== Caenorhabditis elegans taap-1 – TAil-Anchored Protein [Q21525] ==

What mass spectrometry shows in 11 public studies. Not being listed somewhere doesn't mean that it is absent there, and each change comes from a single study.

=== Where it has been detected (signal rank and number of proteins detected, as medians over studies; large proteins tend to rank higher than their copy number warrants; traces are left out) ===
- whole organism; #1200 of 4300 (4 studies, 830 to 1900)
- adult worm; #1000 of 2100 (1 study)
- whole animal; #1600 of 5000 (3 studies, 1500 to 2800)
- intestine; #1400 of 2100 (1 study)
- gonad; #1500 of 2500 (1 study)

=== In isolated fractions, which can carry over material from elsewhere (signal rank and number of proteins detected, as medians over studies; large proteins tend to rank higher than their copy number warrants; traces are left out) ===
- whole animal, polysomes; #490 of 2900 (1 study)

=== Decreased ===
- day 6 vs day 0, wild type, in insoluble protein aggregates from Caenorhabditis elegans: 3.4-fold (n=3)
- added Sip1 vs no added chaperone, in insoluble fraction of lysate from non-synchronized hsp-17 deletion Caenorhabditis elegans heated at 37 °C: 1.7-fold (n=4)

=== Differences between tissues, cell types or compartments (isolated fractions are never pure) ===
- gonad vs intestine, in Caenorhabditis elegans: 2.5-fold lower (n=3)